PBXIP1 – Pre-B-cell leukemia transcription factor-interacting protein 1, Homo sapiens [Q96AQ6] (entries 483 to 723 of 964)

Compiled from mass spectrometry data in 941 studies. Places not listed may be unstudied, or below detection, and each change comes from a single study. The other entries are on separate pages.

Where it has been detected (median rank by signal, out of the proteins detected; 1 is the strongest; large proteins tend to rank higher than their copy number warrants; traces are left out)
- OCI-Ly1 cells	no. 3500 of 7900 (1 study)
- olfactory mucosa	no. 2300 of 3300 (1 study)
- hCMEC/D3 cells	no. 2900 of 5500 (2 studies, 2000 to 3800)
- stem cell-derived cardiomyocyte aggregates	no. 2500 of 4000 (1 study)
- A549 cells (Homo sapiens with Simian adenovirus Y25 with Severe acute respiratory syndrome coronavirus 2)	no. 3100 of 6400 (1 study)
- LM3 cells	no. 2900 of 5300 (1 study)
- 293T cells	no. 3400 of 7600 (1 study)
- BxPC-3 cells	no. 2300 of 3400 (2 studies)
- skin	no. 2700 of 4700 (3 studies, 1900 to 3200)
- PEO1 cells	no. 3100 of 6300 (1 study)
- MV4-11 cells	no. 3400 of 7400 (3 studies, 3000 to 3400)
- 293T cells (Homo sapiens with Severe acute respiratory syndrome coronavirus 2)	no. 3500 of 7600 (1 study)
- BLM cells	no. 3500 of 7700 (1 study)
- Kasumi-1 cells	no. 2900 of 5200 (2 studies, 2100 to 3700)
- DLD-1 cells	no. 3800 of 8900 (3 studies, 2700 to 4800)
- NBL-S cells	no. 2500 of 3900 (1 study)
- umbilical vein endothelial cells	no. 3100 of 5900 (3 studies, 2600 to 4300)
- primary hepatocytes	no. 3000 of 5400 (2 studies, 2800 to 3200)
- OCI-AML3 cells	no. 2700 of 4500 (2 studies, 1800 to 3700)
- JHOC-5 cells	no. 3400 of 6900 (2 studies, 3100 to 3700)
- H1299 cells	no. 3600 of 7500 (2 studies, 2400 to 4800)
- U2OS cells	no. 3400 of 6700 (11 studies, middle half 2100 to 3800)
- giant cell tumor of bone cells	no. 3500 of 7000 (1 study)
- AMO-1 cells	no. 3000 of 5300 (1 study)
- trophectoderm-like cells	no. 3900 of 8600 (1 study)
- LS1034 cells	no. 3700 of 7900 (1 study)
- patient-derived glioblastoma cells	no. 2700 of 4100 (1 study)
- vertebra bone marrow	no. 3100 of 5400 (1 study)
- Ewing sarcoma cells	no. 3700 of 7300 (1 study)
- liver metastasis	no. 3600 of 7000 (1 study)
- SK-OV-3 cells	no. 3000 of 4900 (2 studies, 2800 to 3200)
- nasal epithelium ALI culture	no. 2800 of 4300 (1 study)
- HEK293T cells	no. 3700 of 7200 (8 studies, middle half 3600 to 4900)
- limbal epithelial stem cells	no. 2800 of 4100 (1 study)
- EBC-1 cells	no. 3700 of 7100 (1 study)
- kidney organoids	no. 2800 of 4200 (1 study)
- vertebra	no. 3300 of 5700 (1 study)
- SW1463 cells	no. 4100 of 8600 (1 study)
- OECM-1 cells	no. 3600 of 6700 (1 study)
- VCaP cells	no. 3500 of 6300 (2 studies, 3300 to 3700)
- 22Rv1 cells	no. 3500 of 6200 (2 studies, 3200 to 3800)
- OV81.2 cells	no. 3800 of 7200 (1 study)
- urothelial cells (Homo sapiens with BK polyomavirus)	no. 3900 of 7500 (1 study)
- ME-1 cells	no. 3400 of 5800 (1 study)
- HEK293 cells	no. 3800 of 7200 (17 studies, middle half 2700 to 4300)
- MOLM-13 cells	no. 3900 of 7600 (2 studies, 3800 to 4000)
- HepAD38 cells	no. 3000 of 4400 (1 study)
- A375 cells	no. 3600 of 6400 (8 studies, middle half 2700 to 4600)
- HCT116 cells	no. 3700 of 6700 (17 studies, middle half 3400 to 4000)
- MUTZ-3 cells	no. 2900 of 4200 (1 study)
- nasal epithelium ALI culture (Homo sapiens with Severe acute respiratory syndrome coronavirus 2)	no. 3000 of 4300 (1 study)
- prostate cancer cells	no. 4100 of 8400 (2 studies, 3300 to 5000)
- MCF10A cells	no. 3700 of 6800 (6 studies, 920 to 4600)
- choroid plexus organoids	no. 3600 of 6300 (1 study)
- K562 cells	no. 4000 of 7700 (9 studies, middle half 3200 to 4900)
- OPM-2 cells	no. 4100 of 8100 (1 study)
- pelvis	no. 3400 of 5400 (1 study)
- SCC13 cells	no. 3000 of 4400 (1 study)
- Jurkat cells	no. 4000 of 7500 (7 studies, 3200 to 5800)
- SET-2 cells	no. 3500 of 5900 (1 study)
- SKOV3-IP1 cells	no. 3600 of 6300 (1 study)
- urothelial cells	no. 4000 of 7500 (1 study)
- BT40 cells	no. 3100 of 4600 (1 study)
- blastocyst	no. 3500 of 5800 (1 study)
- SK-MEL-147 cells	no. 4100 of 8000 (1 study)
- colorectal adenoma	no. 3300 of 5200 (2 studies, 3200 to 3500)
- Burkitt lymphoma tumor	no. 3200 of 4900 (1 study)
- iPSC-derived neuronal cells	no. 4100 of 7600 (1 study)
- SIG-M5 cells	no. 3600 of 5800 (1 study)
- T2 cells	no. 3200 of 4700 (1 study)
- NT2-D1 cells	no. 3300 of 4800 (1 study)
- Ramos cells	no. 3900 of 6800 (1 study)
- PL-21 cells	no. 3600 of 5700 (1 study)
- aortic smooth muscle cells	no. 3400 of 5300 (1 study)
- AsPC-1 cells	no. 3900 of 6700 (1 study)
- NCI-H660 cells	no. 4600 of 9500 (1 study)
- PLB-985 cells	no. 3700 of 5900 (1 study)
- ML-2 cells	no. 3700 of 5800 (1 study)
- OCI-AML2 cells	no. 3500 of 5200 (2 studies, 2800 to 4200)
- Merkel cell carcinoma xenograft tumor (Homo sapiens with Mus musculus)	no. 5000 of 11000 (1 study)
- Ewing sarcoma xenograft tumors (Homo sapiens with Mus musculus)	no. 3600 of 5600 (1 study)
- pluripotent stem cells	no. 3600 of 5600 (1 study)
- hippocampal graft (Homo sapiens with Mus musculus)	no. 4200 of 7600 (1 study)
- LNCaP cells	no. 4300 of 7600 (2 studies)
- RC-K8 cells	no. 4400 of 7800 (1 study)
- MDA-MB-231-LM2 cells	no. 3700 of 5600 (1 study)
- SK-N-BE(2) cells	no. 4100 of 6800 (2 studies, 3200 to 5100)
- LPS141 cells	no. 4100 of 6600 (1 study)
- PSN1 cells	no. 4800 of 8900 (1 study)
- SK-MEL-2 cells	no. 4600 of 8000 (1 study)
- RCC4 cells	no. 4100 of 6300 (1 study)
- A2780 cells	no. 4100 of 6300 (2 studies, 2900 to 5300)
- PANC-1 cells	no. 4400 of 7200 (4 studies, 2600 to 5700)
- Flp-In 293 cells	no. 4500 of 7700 (1 study)
- UT-7 cells	no. 4000 of 5900 (1 study)
- neural progenitor cells	no. 4500 of 7500 (2 studies, 4300 to 4700)
- colon cancer cells	no. 4100 of 6100 (1 study)
- EOL-1 cells	no. 4000 of 5900 (1 study)
- prostate cancer organoids	no. 4400 of 7100 (1 study)
- A431 cells	no. 4700 of 7900 (1 study)
- OCI-AML5 cells	no. 4000 of 5900 (1 study)
- HAP1 cells	no. 4600 of 7400 (6 studies, 2500 to 5600)
- Mono-Mac-6 cells	no. 4100 of 6000 (1 study)
- QBI-293 cells	no. 4500 of 7000 (1 study)
- SKM-1 cells	no. 4200 of 6000 (1 study)
- SEM cells	no. 4900 of 8100 (1 study)
- RKO cells	no. 4800 of 7300 (1 study)
- T-REx-293 cells	no. 5500 of 8900 (1 study)
- SU.86.86 cells	no. 5400 of 7900 (1 study)
- lymphoma cell lines	no. 6100 of 9100 (1 study)

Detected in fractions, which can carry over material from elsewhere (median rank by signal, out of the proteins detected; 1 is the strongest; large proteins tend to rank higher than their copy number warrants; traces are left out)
- retinal pigment epithelium, mitochondria-enriched fraction	no. 120 of 4100 (1 study)
- HEK293T cells, REEP5-positive ER membrane vesicles	no. 150 of 3700 (1 study)
- rhabdomyosarcoma cells, membranes	no. 290 of 4500 (1 study)
- spinal cord, synaptoneurosomes	no. 330 of 5500 (1 study)
- MRC-5 cells, membranes	no. 260 of 2800 (1 study)
- adipocytes, mitochondria	no. 270 of 2000 (1 study)
- myoblasts, membranes	no. 340 of 3000 (1 study)
- HEK293T cells, SEC61b-positive ER membrane vesicles	no. 360 of 1700 (1 study)
- trophectoderm stem cells, cell surface	no. 280 of 1000 (1 study)
- HepG2 cells, mitochondria	no. 380 of 1700 (1 study)
- white matter, extracellular vesicles	no. 620 of 3500 (1 study)
- iPSC-derived astrocytes, extracellular vesicles (Homo sapiens with JC polyomavirus)	no. 660 of 3600 (1 study)
- PC-3 cells, membranes	no. 810 of 4600 (1 study)
- MM.1S cells, cell surface	no. 650 of 2900 (1 study)
- Huh7 cells, cytoplasm	no. 920 of 5700 (1 study)
- cerebral cortex, synaptoneurosomes	no. 900 of 5400 (1 study)
- lung adenocarcinoma cell lines, membranes	no. 570 of 2200 (1 study)
- glioblastoma cells, mitochondria-associated membranes	no. 1100 of 7500 (1 study)
- virions (Zaire ebolavirus with Homo sapiens)	no. 740 of 3300 (1 study)
- ARPE-19 cells, late endosomes	no. 630 of 2400 (1 study)
- retina, RIPA buffer extract	no. 910 of 4600 (1 study)
- NCI-H358 tumoroids, extracellular matrix extract	no. 700 of 2500 (1 study)
- ARPE-19 cells, early endosomes	no. 720 of 2600 (1 study)
- iPSC-derived astrocytes, extracellular vesicles	no. 880 of 3600 (1 study)
- NCI-H358 cells in decellularized lung scaffold, extracellular matrix extract (Homo sapiens with Rattus norvegicus)	no. 800 of 3000 (1 study)
- A549 cells, early endosomes (Homo sapiens with Influenza A virus)	no. 1300 of 7400 (1 study)
- metastatic melanoma tissue, extracellular vesicles	no. 1200 of 6000 (1 study)
- hippocampus, RIPA buffer extract	no. 1100 of 4200 (1 study)
- A549 cells, late endosomes (Homo sapiens with Influenza A virus)	no. 1400 of 7200 (1 study)
- IMR-90 cells, insoluble fraction	no. 1500 of 7300 (1 study)
- liver, microsomes	no. 1100 of 3800 (1 study)
- foreskin fibroblasts, cytoplasm	no. 1400 of 5900 (1 study)
- fibroblasts, organelles	no. 1500 of 6700 (1 study)
- fibroblasts, organelles (Homo sapiens with Murine respirovirus)	no. 1600 of 6700 (1 study)
- engineered vascular tissue, soluble extract	no. 1700 of 8100 (1 study)
- HEK293T cells, microsomes	no. 1600 of 6400 (1 study)
- cerebral cortex, microvessels	no. 1600 of 6100 (1 study)

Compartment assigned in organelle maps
- endoplasmic reticulum (UniProt gives cytoplasm and cytoskeleton)	MRC-5 cells, fibroblasts, U2OS cells, liver, HEK293 cells, SGBS adipocytes, THP-1 cells, CFBE41o- cells, A549 cells

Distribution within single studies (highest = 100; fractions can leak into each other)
- biliary tract cancer cell lines 100, central nervous system cancer cell lines 63, urinary tract cancer cells 59, endometrium cancer cell lines 49, down to pleura cancer cell lines 25
- BT-549 cells 100, HCC1569 cells 98, HCC70 cells 74, HCC1187 cells 56, down to SK-BR-3 cells 32
- HCC2157 cells 100, BT-549 cells 91, SUM185PE cells 78, HCC1599 cells 75, down to MDA-MB-468 cells 40
- foreskin fibroblasts 100, embryoid bodies 59, induced pluripotent stem cells 48
- induced pluripotent stem cells 100, HT-29 cells 58, RKO cells 20
- BT-20 cells 100, MCF7 cells 40, T47D cells 9, MDA-MB-415 cells 3, down to HCC1937 cells 2
- THP-1 cells 100, HL-60 cells 100, ME-1 cells 56, SET-2 cells 52, down to KG-1a cells 19
- G-361 cells 100, SK-MEL-3 cells 96, SH-4 cells 74, RPMI-7951 cells 22, down to SK-MEL-1 cells 14
- MOLT-13 cells 100, TALL-104 cells 78, MOLT-14 cells 76, RPMI-8402 cells 68, down to KARPAS-45 cells 19
- TT cells 100, KYSE-270 cells 100, COR-L24 cells 34, SU.86.86 cells 6
- foreskin fibroblasts 100, 2102Ep cells 31
- Caco-2 cells membranes 100
- fractions of trophectoderm stem cells: nanovesicles 100, whole 34, extracellular vesicles 25
- SK-N-AS cells 100, Jurkat cells 36, CAL-33 cells 30, HEK293T cells 29
- Huh7 cells 100, Hep3B cells 94, HuH-6 cells 87, SNU-387 cells 65, down to HuH-1 cells 28
- MCF7 cells 100, NCI-H2030 cells 92, BLM cells 90, NCI-H1975 cells 85, down to K562 cells 36
- U266 cells extracellular vesicles 100, MM.1S cells extracellular vesicles 24, H929 cells extracellular vesicles 6
- PANC-1 cells 100, HPAC cells 90, MIA PaCa-2 cells 70, AsPC-1 cells 43, down to SW1990 cells 18
- GAMG cells 100, MCF7 cells 42, HepG2 cells 31, LNCaP cells 25, down to K562 cells 4
- Huh7 cells 100, Hep3B cells 94, Huh-6 cells 87, SNU-387 cells 65, down to HuH-1 cells 28
- astrocytes 100, GIN8 cells 70, GIN31 cells 40, GIN28 cells 35
- KURAMOCHI cells 100, CaOV3 cells 64, NIH:OVCAR-3 cells 35, IGROV1 cells 34, down to ES-2 cells 14
- gastric tumor tissue 100, gastric tumor stroma 40, gastric tumor tissue immune cells 22
- BT-549 cells 100, MDA-MB-231 cells 20, MCF10A cells 12
- fractions of HEK293T cells: REEP5-positive ER membrane vesicles 100, microsomes 7, whole 2
- fractions of HEK293T cells: SEC61b-positive ER membrane vesicles 100, microsomes 22, whole 6
- fractions of MDA-MB-231 cells: motile vesicles 100, large extracellular vesicles 86, blebbisomes 78, small extracellular vesicles 10

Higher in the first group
- 6 Gy irradiation (48 h) vs untreated, in PBRM1 knockout cells — human 1BR3-hTERT immortalized fibroblasts — 2.9-fold (n=2)
- gemcitabine plus JNK-IN-8 vs gemcitabine alone — human A375 melanoma cells — 1.7-fold (n=3)
- vemurafenib (24 h) vs untreated — human A375 melanoma cells — 3-fold (n=3)
- BRAF-inhibitor-resistant A375R vs parental A375, both DMSO-treated — BRAF-inhibitor-resistant human A375R melanoma cells selected with PLX4032 vs human A375 melanoma cells — 1.6-fold (n=4)
- gefitinib (48 h) vs untreated, both with control siRNA — human A431 epidermoid carcinoma cells — 1.7-fold (n=3)
- gefitinib (48 h) vs untreated, both with BCL6 siRNA — human A431 epidermoid carcinoma cells — 1.7-fold (n=3)
- actinomycin D + nutlin-3a vs untreated — human A549 lung carcinoma cells (lysate) — 2.6-fold (n=3)
- dexamethasone (1 µM, 48 h) vs untreated — human A549 lung adenocarcinoma cells — 2.7-fold (n=4)
- cisplatin vs dimethylformamide vehicle — human A549 lung carcinoma cells — 1.6-fold (n=5)
- doxycycline-induced EWSR1-FLI1 knockdown vs untreated — human A673 Ewing sarcoma cells with doxycycline-inducible EWSR1-FLI1 shRNA — 1.7-fold (n=3)
- adrenocortical tumour vs normal adrenal tissue — adrenal gland tissue from children — 2.1-fold (n=32)
- adipogenic differentiation (14 days) vs undifferentiated — human bone marrow-derived mesenchymal stromal cells expanded in culture — 2.2-fold (n=5)
- c9+FTLD-TDP vs healthy control — brain tissue from human donors — 2-fold (n=10)
- 20 µM E2 vs untreated — human BT474 breast cancer cells — 1.8-fold (n=4)
- BT-549 triple-negative breast cancer cells vs non-tumorigenic MCF-10A cells — human BT-549 breast cancer cells vs human MCF-10A breast epithelial cells — 6.9-fold (n=9)
- tazemetostat vs DMSO, wild-type HIV-1 infection — human CD4+ T cells infected in vitro with wild-type HIV-1 — 1.6-fold (n=6)
- day 120 vs day 0 of differentiation — human cerebral organoids derived from stem cells — 1.3-fold (n=4)
- doxycycline-induced EWSR1-FLI1 knockdown vs untreated — human CHLA-10 Ewing sarcoma cells with doxycycline-inducible EWSR1-FLI1 shRNA — 1.7-fold (n=3)
- 1% O2 vs 20% O2 for 7 days — primary human coronary artery endothelial cells cultured for 7 days — 2-fold (n=5)
- Torin vs DMSO — cultured human cells (FamC set) — 1.4-fold (n=4)
- Torin plus ATR inhibitor vs Torin alone — cultured human cells (FamC set) — 1.4-fold (n=4)
- Torin plus ATR inhibitor vs Torin alone — cultured human cells (FamB set) — 1.7-fold (n=4)
- FBL knockdown vs scrambled control, 48 h — cultured human cells — 1.7-fold (n=3)
- FBL knockdown vs scrambled control, 96 h — cultured human cells — 1.8-fold (n=3)
- STM METTL3 inhibitor vs DMSO — cultured human cells — 1.7-fold (n=4)
- LIN28B siRNA vs non-targeting control siRNA — human Daoy medulloblastoma cells — 4.1-fold (n=3)
- conversion into adipocyte-like cells vs non-converted fibroblasts — normal human dermal fibroblasts cultured in vitro — 1.6-fold (n=6)
- 30 days of differentiation vs undifferentiated stem cells — human neocortex-derived neuroepithelial stem cell cultures — 2.2-fold (n=3)
- 60 days of differentiation vs undifferentiated stem cells — human neocortex-derived neuroepithelial stem cell cultures — 2.4-fold (n=3)
- 90 days of differentiation vs undifferentiated stem cells — human neocortex-derived neuroepithelial stem cell cultures — 1.9-fold (n=3)
- 120 days of differentiation vs undifferentiated stem cells — human neocortex-derived neuroepithelial stem cell cultures — 2-fold (n=2)
- doxycycline-induced EWSR1-FLI1 knockdown vs untreated — human EW-22 Ewing sarcoma cells with doxycycline-inducible EWSR1-FLI1 shRNA — 2-fold (n=3)
- doxycycline-induced EWSR1-ERG knockdown vs untreated — human EW-3 Ewing sarcoma cells with doxycycline-inducible EWSR1-ERG shRNA — 1.7-fold (n=3)
- doxycycline-induced EWSR1-FLI1 knockdown vs untreated — human EW-7 Ewing sarcoma cells with doxycycline-inducible EWSR1-FLI1 shRNA — 1.6-fold (n=3)
- invasive carcinoma vs FOXJ1-negative epithelium — laser-microdissected epithelial cells from human fallopian tube lesions and high-grade serous carcinoma — 1.5-fold (n=6)
- 5 µM DDI199 (48 h) vs untreated — patient-derived GNS166 glioma stem cells — 3-fold (n=3)
- 5 µM FRB44 vs untreated — patient-derived GNS166 glioma stem cells cultured as adherent neural stem cell cultures — 2.2-fold (n=4)
- 5 µM FRB56 vs untreated — patient-derived GNS166 glioma stem cells cultured as adherent neural stem cell cultures — 2.4-fold (n=4)
- YRDC knockdown vs control knockdown, both in high threonine medium — human GSC456 glioblastoma stem cells — 1.9-fold (n=4)
- gefitinib-resistant HCC827/GR vs parental HCC827 — human HCC827 lung adenocarcinoma cells — 3.5-fold (n=3)
- TGFB1 (10 ng/mL, 48 h) vs untreated — human HCCLM3 hepatocellular carcinoma cells — 2.4-fold (n=3)
- auxin-induced UPF1 depletion (24 h) vs DMSO — human HCT116 cells with auxin-inducible degron-tagged UPF1 — 1.7-fold (n=4)
- ATP5F1B knockout vs wild type — human HEK293 cells — 1.9-fold (n=3)
- SDHA knockout vs control — human HEK293 cells — 1.6-fold (n=3)
- chronic heat stress 39 °C for 1 day vs 37 °C, wild type — human HEK293T cells — 3.3-fold (n=3)
- chronic heat stress 39 °C for 4 days vs 37 °C, wild type — human HEK293T cells — 4.9-fold (n=3)
- chronic heat stress 39 °C for 1 day vs 37 °C, Hsp90α knockout — human HEK293T cells — 2-fold (n=3)
- chronic heat stress 39 °C for 4 days vs 37 °C, Hsp90α knockout — human HEK293T cells — 3.7-fold (n=3); this study has 2 more such comparisons
- MG132 vs DMSO in complete medium — human HEK293T cells — 2.4-fold (n=4)
- 14 days on 3D PDMS scaffolds vs day 0 — CD34-positive hematopoietic stem cells from mobilized peripheral blood of healthy donors, expanded in vitro — 1.6-fold (n=4)
- testosterone, follistatin and myokine cocktail combined vs untreated — human embryonic stem cell-derived skeletal muscle myotubes (GENEA016 line) differentiated in culture — 1.7-fold (n=3)
- follistatin vs untreated — human embryonic stem cell-derived skeletal muscle myotubes (GENEA016 line) differentiated in culture — 1.7-fold (n=3)
- venetoclax-azacitidine resistant subline vs parental — human HL-60 acute myeloid leukemia cells — 1.6-fold (n=4)
- sodium butyrate (0.5 mM, 5 days) vs undifferentiated — human HL-60 clone 15 cells — 1.8-fold (n=4)
- sodium butyrate plus IL-5 (5 days) vs undifferentiated — human HL-60 clone 15 cells — 1.9-fold (n=4)
- miR-940 overexpression vs control pre-miR transfection — human HT-1080 fibrosarcoma cells — 2.7-fold (n=4)
- RSL3 vs vehicle (DMSO) — human HT-1080 fibrosarcoma cells — 1.7-fold (n=3)
- PHD2 and GSTP1 double knockout vs control — human HT29 colorectal cancer cells — 1.8-fold (n=3)
- ionizing radiation-induced senescence vs proliferating cells — human hTERT RPE-1 retinal pigment epithelial cells — 4.2-fold (n=4)
- poliovirus (3 h) vs mock — polysomes isolated from human Huh7 cells — 3.4-fold (n=3)
- poliovirus (4 h) vs mock — polysomes isolated from human Huh7 cells — 3.6-fold (n=3)
- day 7 vs day 0 of differentiation — human imBMEP-A immortalized bone marrow erythroid progenitor cells — 83-fold (n=8)
- replicative senescent vs proliferative — NP-40-insoluble fraction of human IMR90 lung fibroblasts — 1.6-fold (n=4)
- replicative senescent vs proliferative, both ATP-supplemented — NP-40-insoluble fraction of human IMR90 lung fibroblasts — 1.5-fold (n=4)
- DMAG-17 (3 days) vs untreated — proliferative early-passage human IMR90 lung fibroblasts — 1.6-fold (n=3)
- serum starvation (0.01% FBS, 1 day) vs complete medium — proliferative early-passage human IMR90 lung fibroblasts — 2.3-fold (n=3)